== CLTA, Clathrin light chain in Canis lupus [A0A5F4D5Q6] ==

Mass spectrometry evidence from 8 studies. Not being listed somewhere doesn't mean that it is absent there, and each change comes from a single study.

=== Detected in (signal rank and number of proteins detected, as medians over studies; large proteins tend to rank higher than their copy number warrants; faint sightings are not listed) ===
- SI-6 cells (Canis lupus familiaris with Influenza A virus) [rank 160 of 1300 (1 study)]
- MDCK cells (Canis lupus familiaris with Influenza A virus) [rank 170 of 1300 (1 study)]
- mammary tumor [rank 250 of 2000 (1 study)]
- endothelial colony-forming cells [rank 520 of 7200 (1 study)]

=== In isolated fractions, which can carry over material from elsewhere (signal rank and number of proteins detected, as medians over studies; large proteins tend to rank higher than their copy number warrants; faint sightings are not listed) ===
- dog uterine stromal cells, extracellular vesicles [rank 230 of 2200 (1 study)]
- MDCK cells, extracellular vesicles [rank 170 of 780 (1 study)]
- cerebrospinal fluid, extracellular vesicles [rank 270 of 1300 (1 study)]
- duodenum, mucus [rank 750 of 3300 (1 study)]
- proximal colon, mucus [rank 810 of 3200 (1 study)]
- distal colon, mucus [rank 990 of 3600 (1 study)]

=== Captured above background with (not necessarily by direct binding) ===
- streptavidin pull-downs of APEX2 proximity-labelled proteins from MDCK-II cells; Pals1-APEX2-EGFP with H2O2 (0 min) vs no-peroxide control: 13x (n=3)

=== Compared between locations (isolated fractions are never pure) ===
- pooled cerebrospinal fluid from dogs; SEC fraction 3 (EV-enriched) vs intact CSF: 110x higher (n=3)
- pooled cerebrospinal fluid from dogs; SEC fraction 3 vs SEC fraction 5: 17x higher (n=3)